DGAT2, Diacylglycerol O-acyltransferase 2, Homo sapiens

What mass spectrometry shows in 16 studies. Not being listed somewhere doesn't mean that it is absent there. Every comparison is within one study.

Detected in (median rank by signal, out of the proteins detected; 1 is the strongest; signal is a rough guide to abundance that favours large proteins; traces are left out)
- skin [no. 1700 of 3800 (2 studies, 1500 to 1900)]
- organotypic epidermis [no. 3000 of 6700 (1 study)]
- hepatocytes [no. 3100 of 4500 (1 study)]
- MDA-MB-231 cells [no. 6100 of 9400 (1 study)]

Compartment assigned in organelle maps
- endoplasmic reticulum [liver]

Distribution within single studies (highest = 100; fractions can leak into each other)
- adipocytes 100, white adipose tissue 82

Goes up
- adipocytes differentiated in culture from stromal vascular fraction cells of human subcutaneous adipose tissue; rosiglitazone vs solvent control: quantified only in rosiglitazone (n=7)
- human HepG2 cells; JMJD5 knockout vs wild type: 1.7-fold (n=3)
- human Huh7 hepatoma cells; 10 mM FAC with copper vs untreated: 1.6-fold (n=4)
- human Huh7 hepatoma cells; 10 mM FAC with copper vs 10 mM FAC alone: 1.9-fold (n=4)
- human Ff-I01 iPSCs differentiated into hepatocyte-like cells in 2D culture; day 11 of differentiation vs day 0 iPSCs: 2.5-fold (n=3)
- human Ff-I01 iPSCs differentiated into hepatocyte-like cells in 2D culture; day 13 of differentiation vs day 0 iPSCs: 4.7-fold (n=3)
- human Ff-I01 iPSCs differentiated into hepatocyte-like cells in 2D culture; day 17 of differentiation vs day 0 iPSCs: 9.3-fold (n=2)
- human Ff-I01 iPSCs differentiated into hepatocyte-like cells in 2D culture; day 21 of differentiation vs day 0 iPSCs: 6.7-fold (n=3)
- fresh-frozen tumour tissue from patients with liver or bile duct cancers; hepatocellular carcinoma vs intrahepatic cholangiocarcinoma on normal liver: 11-fold (n=6)
- human SW1222 colorectal cancer cells; hypoxia vs normoxia, both at pH 6.4: 3-fold (n=3)

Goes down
- human HEK293T cells; chronic heat stress 39 °C for 4 days vs 37 °C, Hsp90α knockout: 1.9-fold (n=3)
- human HEK293T cells; chronic heat stress 39 °C for 4 days vs 37 °C, Hsp90β knockout: 2.4-fold (n=3)
- in vitro differentiated human SGBS adipocytes; 10 µM TBBPA vs DMSO (8 days): 5.4-fold (n=4)
- in vitro differentiated human SGBS adipocytes; 10 µM TCBPA vs DMSO (8 days): 2.2-fold (n=4)
- tissue-engineered human veins; reconditioning with whole blood vs decellularized: 1.3-fold (n=15)

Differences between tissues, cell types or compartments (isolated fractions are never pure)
- Homo sapiens; whole adipose tissue vs stromal vascular fraction: quantified only in Adipose tissue (n=7)